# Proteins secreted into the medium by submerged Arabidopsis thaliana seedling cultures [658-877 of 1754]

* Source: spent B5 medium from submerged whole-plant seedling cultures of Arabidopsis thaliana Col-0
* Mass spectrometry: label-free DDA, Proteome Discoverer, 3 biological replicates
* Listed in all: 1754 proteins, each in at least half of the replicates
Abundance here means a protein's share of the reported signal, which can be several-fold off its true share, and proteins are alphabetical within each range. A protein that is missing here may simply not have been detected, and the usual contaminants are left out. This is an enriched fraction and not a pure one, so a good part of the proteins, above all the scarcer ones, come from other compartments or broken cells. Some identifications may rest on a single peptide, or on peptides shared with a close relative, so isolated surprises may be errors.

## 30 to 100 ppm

| gene name | description |
| --- | --- |
| AAC1 | ADP,ATP carrier protein 1, mitochondrial |
| ABCC6 | ABC transporter C family member 6 |
| ACLB-1 | ATP-citrate synthase beta chain protein 1 |
| ACP4 | Acyl carrier protein 4, chloroplastic |
| ADK1 | Adenosine kinase 1 |
| AGT1 | Serine--glyoxylate aminotransferase |
| AIG2A | Protein AIG2 A |
| AIG2LB | AIG2-like protein B |
| AIR3 | Subtilisin-like protease SBT5.3 |
| AKR2A | Ankyrin repeat domain-containing protein 2A |
| ALDH10A8 | Aminoaldehyde dehydrogenase ALDH10A8, chloroplastic |
| ALDH7B4 | Aldehyde dehydrogenase family 7 member B4 |
| ANN2 | Annexin D2 |
| ARPN | Basic blue protein |
| AT1G05250.1 | Peroxidase superfamily protein |
| At1g07750 | RmlC-like cupins superfamily protein |
| At1g13930 | Nodulin-related protein 2 |
| At1g20970 | FUNCTIONS IN: molecular_function unknown |
| At1g21670 | LOCATED IN: cell wall, plant-type cell wall |
| At1g21680 | DPP6 N-terminal domain-like protein |
| At1g26450 | Carbohydrate-binding X8 domain-containing protein |
| At1g50050 | CAP (Cysteine-rich secretory proteins, Antigen 5, and Pathogenesis-related 1 protein) superfamily protein |
| At1g55265 | Protein of unknown function, DUF538 |
| At1g66250 | Glucan endo-1,3-beta-glucosidase 2 |
| At1g67280 | Probable lactoylglutathione lyase, chloroplastic |
| At1g73780 | Bifunctional inhibitor/lipid-transfer protein/seed storage 2S albumin superfamily protein |
| At1g75030 | thaumatin-like protein 3 |
| At1g76140 | Prolyl oligopeptidase family protein |
| At1g78040 | Pollen Ole e 1 allergen and extensin family protein |
| At2g04170 | TRAF-like family protein |
| At2g25950 | Protein of unknown function (DUF1000) |
| At2g32240 | FUNCTIONS IN: molecular_function unknown |
| At2g34080 | Cysteine proteinases superfamily protein |
| At2g37660 | Uncharacterized protein At2g37660, chloroplastic |
| At2g39710 | Eukaryotic aspartyl protease family protein |
| At3g02770 | Putative 4-hydroxy-4-methyl-2-oxoglutarate aldolase 1 |
| At3g11400 | eukaryotic translation initiation factor 3G1 |
| At3g14920 | Peptide-N4-(N-acetyl-beta-glucosaminyl)asparagine amidase A protein |
| At3g16530 | Lectin-like protein At3g16530 |
| At3g16850 | Pectin lyase-like superfamily protein |
| At3g22120 | cell wall-plasma membrane linker protein |
| At3g46270 | receptor protein kinase-related |
| At3g53180 | glutamate-ammonia ligases |
| At3g54400 | Eukaryotic aspartyl protease family protein |
| At3g55430 | O-Glycosyl hydrolases family 17 protein |
| At3g62120 | Proline--tRNA ligase, cytoplasmic |
| At4g00955 | FUNCTIONS IN: molecular_function unknown |
| At4g01870 | tolB protein-related |
| AT4G12290.1 | Copper amine oxidase family protein |
| At4g14100 | Uncharacterized protein At4g14100 |
| At4g19880 | Glutathione S-transferase family protein |
| At4g22520 | Bifunctional inhibitor/lipid-transfer protein/seed storage 2S albumin superfamily protein |
| At4g23670 | Polyketide cyclase/dehydrase and lipid transport superfamily protein |
| At4g25900 | Galactose mutarotase-like superfamily protein |
| At4g29360 | Glucan endo-1,3-beta-glucosidase 12 |
| At4g33640 | Costars family protein At4g33640 |
| At4g34450 | Coatomer subunit gamma |
| At5g05010 | Coatomer subunit delta |
| At5g07360 | Amidase family protein |
| At5g14150 | Protein of unknown function, DUF642 |
| AT5G14670.1 | ADP-ribosylation factor A1B |
| At5g17610 | unknown protein |
| At5g19240 | Uncharacterized GPI-anchored protein At5g19240 |
| At5g23840 | MD-2-related lipid recognition domain-containing protein |
| AT5G37780.1 | calmodulin 1 |
| At5g38930 | Germin-like protein subfamily 1 member 10 |
| At5g38960 | Putative germin-like protein subfamily 1 member 12 |
| At5g42770 | Maf-like protein |
| AT5G54370.1 | Late embryogenesis abundant (LEA) protein-related |
| At5g55110 | Stigma-specific STIG1-like protein 2 |
| At5g57700 | BNR/Asp-box repeat family protein |
| At5g58090 | Glucan endo-1,3-beta-glucosidase 6 |
| At5g62340 | Plant invertase/pectin methylesterase inhibitor superfamily protein |
| AT5G62700.1 | tubulin beta chain 3 |
| At5g63087 | Plant thionin family protein |
| At5g64400 | (thale cress) hypothetical protein |
| AXS1 | UDP-D-apiose/UDP-D-xylose synthase 1 |
| BGAL2 | Beta-galactosidase 2 |
| BGLU16 | Beta-glucosidase 16 |
| BPA1 | Binding partner of ACD11 1 |
| BXL7 | Probable beta-D-xylosidase 7 |
| C/VIF1 | Cell wall / vacuolar inhibitor of fructosidase 1 |
| CAC2 | Biotin carboxylase, chloroplastic |
| CAR8 | Protein C2-DOMAIN ABA-RELATED 8 |
| CCT7 | T-complex protein 1 subunit eta |
| CCT8 | T-complex protein 1 subunit theta |
| CSD2 | Superoxide dismutase [Cu-Zn] 2, chloroplastic |
| CSP2 | Cold shock protein 2 |
| CWINV3 | Beta-fructofuranosidase, insoluble isoenzyme CWINV3 |
| CYCLASE2 | Cyclase-like protein 2 |
| CYS1 | Cysteine proteinase inhibitor 1 |
| DDI1 | Protein DNA-DAMAGE INDUCIBLE 1 |
| DHAD | Dihydroxy-acid dehydratase, chloroplastic |
| DHAR2 | Glutathione S-transferase DHAR2 |
| DSK2B | Ubiquitin domain-containing protein DSK2b |
| DUT | Deoxyuridine 5'-triphosphate nucleotidohydrolase |
| EIF4A1 | Eukaryotic initiation factor 4A-1 |
| EMB2247 | Valine--tRNA ligase, chloroplastic/mitochondrial 2 |
| EMB2360 | Glutathione reductase, chloroplastic |
| ENODL8 | Early nodulin-like protein 8 |
| ERD14 | Dehydrin ERD14 |
| ESM1 | GDSL esterase/lipase ESM1 |
| EXLB1 | Expansin-like B1 |
| FAHD1 | Oxaloacetate tautomerase FAHD1, mitochondrial |
| FBA4 | Fructose-bisphosphate aldolase 4, cytosolic |
| FBA6 | Fructose-bisphosphate aldolase 6, cytosolic |
| FKBP12 | Peptidyl-prolyl cis-trans isomerase FKBP12 |
| FKBP62 | Peptidyl-prolyl cis-trans isomerase FKBP62 |
| FLA6 | Fasciclin-like arabinogalactan protein 6 |
| FOX1 | Berberine bridge enzyme-like 3 |
| GDH3 | Glycine cleavage system H protein 3, mitochondrial |
| GDI2 | Guanosine nucleotide diphosphate dissociation inhibitor 2 |
| GEP | Probable glutamyl endopeptidase, chloroplastic |
| GGH2 | Gamma-glutamyl hydrolase 2 |
| GGP1 | Gamma-glutamyl peptidase 1 |
| GLDP1 | Glycine dehydrogenase (decarboxylating) 1, mitochondrial |
| GLP1 | Germin-like protein subfamily T member 1 |
| GLP10 | Germin-like protein subfamily 2 member 4 |
| GLX2-2 | Hydroxyacylglutathione hydrolase cytoplasmic |
| GRF5 | 14-3-3-like protein GF14 upsilon |
| GRF6 | 14-3-3-like protein G-BOX factor 14 lambda |
| GRF9 | 14-3-3-like protein GF14 mu |
| GSA1 | Glutamate-1-semialdehyde 2,1-aminomutase 1, chloroplastic |
| GSTF7 | Glutathione S-transferase F7 |
| GTE1 | Transcription factor GTE1 |
| HACL | 2-hydroxyacyl-CoA lyase |
| HIPP33 | Heavy metal-associated isoprenylated plant protein 33 |
| HLB1 | Protein HLB1 |
| HSP70-7 | Heat shock 70 kDa protein 7, chloroplastic |
| HSP90-5 | Heat shock protein 90-5, chloroplastic |
| IMDH2 | 3-isopropylmalate dehydrogenase 2, chloroplastic |
| IMPA2 | Importin subunit alpha-2 |
| LEC | Lectin-like protein LEC |
| LLG1 | GPI-anchored protein LLG1 |
| LPD2 | Dihydrolipoyl dehydrogenase 2, chloroplastic |
| LTPG22 | Non-specific lipid transfer protein GPI-anchored 22 |
| LTPG33 | Non-specific lipid transfer protein GPI-anchored 33 |
| LYM1 | LysM domain-containing GPI-anchored protein 1 |
| MSBP1 | Membrane steroid-binding protein 1 |
| NCER2 | Neutral ceramidase 2 |
| NFS2 | Cysteine desulfurase 1, chloroplastic |
| NIA2 | Nitrate reductase [NADH] 2 |
| NIR1 | Ferredoxin--nitrite reductase, chloroplastic |
| NIT1 | Nitrilase 1 |
| NMT3 | Phosphoethanolamine N-methyltransferase 3 |
| NPC6 | Non-specific phospholipase C6 |
| NRS/ER | Bifunctional dTDP-4-dehydrorhamnose 3,5-epimerase/dTDP-4-dehydrorhamnose reductase |
| NUP50A | Nuclear pore complex protein NUP50A |
| OTC | Ornithine transcarbamylase, chloroplastic |
| P2 | NADP-dependent alkenal double bond reductase P2 |
| P4H4 | Probable prolyl 4-hydroxylase 4 |
| PAA2 | Proteasome subunit alpha type-6-B |
| PAE8 | Pectin acetylesterase 8 |
| PAP17 | Purple acid phosphatase 17 |
| PDH2 | Pyruvate dehydrogenase E1 component subunit beta-1, mitochondrial |
| PER23 | Peroxidase 23 |
| PER3 | Peroxidase 3 |
| PER35 | Peroxidase 35 |
| PER38 | Peroxidase 38 |
| PER44 | Peroxidase 44 |
| PER57 | Peroxidase 57 |
| PGDH1 | D-3-phosphoglycerate dehydrogenase 1, chloroplastic |
| PGI1 | Glucose-6-phosphate isomerase 1, chloroplastic |
| PGIP1 | Polygalacturonase inhibitor 1 |
| PGMP | Phosphoglucomutase, chloroplastic |
| PHL8 | Myb family transcription factor PHL8 |
| PHS1 | Alpha-glucan phosphorylase 1 |
| PMDH2 | Malate dehydrogenase 2, peroxisomal |
| PMR5 | Protein PMR5 |
| PP16-2 | 16 kDa phloem protein 2 |
| PRP4 | Proline-rich protein 4 |
| PRXIIF | Peroxiredoxin-2F, mitochondrial |
| PSAE1 | Photosystem I reaction center subunit IV A, chloroplastic |
| PSAT1 | Phosphoserine aminotransferase 1, chloroplastic |
| psbB | Photosystem II CP47 reaction center protein |
| PURA | Adenylosuccinate synthetase, chloroplastic |
| RABH1B | Ras-related protein RABH1b |
| RANBP1A | Ran-binding protein 1 homolog a |
| RD19A | Cysteine protease RD19A |
| RDL2 | Probable cysteine protease RDL2 |
| RGGC | RGG repeats nuclear RNA binding protein C |
| RPI3 | Probable ribose-5-phosphate isomerase 3, chloroplastic |
| RPL10A | Large ribosomal subunit protein uL16z |
| RPL10AC | Large ribosomal subunit protein uL1x |
| RPL18AB | Large ribosomal subunit protein eL20y |
| RPL18B | Large ribosomal subunit protein eL18y |
| RPL22B | Large ribosomal subunit protein eL22z |
| RPL22C | Large ribosomal subunit protein eL22y |
| RPL23A | Large ribosomal subunit protein uL14x/uL14z/uL14y |
| RPL27AB | Large ribosomal subunit protein uL15y |
| RPL30B | Large ribosomal subunit protein eL30y |
| RPL34A | Large ribosomal subunit protein eL34z |
| RPL7AA | Large ribosomal subunit protein eL8z |
| RPN11 | 26S proteasome non-ATPase regulatory subunit 14 homolog |
| RPP3B | Large ribosomal subunit protein P3y |
| RPS11A | Small ribosomal subunit protein uS17z |
| RPS12A | Small ribosomal subunit protein eS12z |
| RPS16B | Small ribosomal subunit protein uS9y |
| RPS19A | Small ribosomal subunit protein eS19z |
| RPS20A | Small ribosomal subunit protein uS10z/uS10x |
| RPS3AA | Small ribosomal subunit protein eS1z |
| RPS7B | Small ribosomal subunit protein eS7y |
| RRF | Ribosome-recycling factor, chloroplastic |
| SBT3.13 | Subtilisin-like protease SBT3.13 |
| SBT3.5 | Subtilisin-like protease SBT3.5 |
| SCPL11 | Serine carboxypeptidase-like 11 |
| SCPL31 | Serine carboxypeptidase-like 31 |
| SHM1 | Serine hydroxymethyltransferase 1, mitochondrial |
| SPDSYN1 | Spermidine synthase 1 |
| SRF7 | Protein STRUBBELIG-RECEPTOR FAMILY 7 |
| SSL12 | Protein STRICTOSIDINE SYNTHASE-LIKE 12 |
| TFCA | Tubulin-folding cofactor A |
| TGG2 | Myrosinase 2 |
| TUBB1 | Tubulin beta-1 chain |
| UBA1 | Ubiquitin-activating enzyme E1 1 |
| VHA-G1 | V-type proton ATPase subunit G1 |
| VLN3 | Villin-3 |
| WIN1 | Acetylornithine aminotransferase, chloroplastic/mitochondrial |
| XTH8 | Probable xyloglucan endotransglucosylase/hydrolase protein 8 |
| YLS8 | Thioredoxin-like protein YLS8 |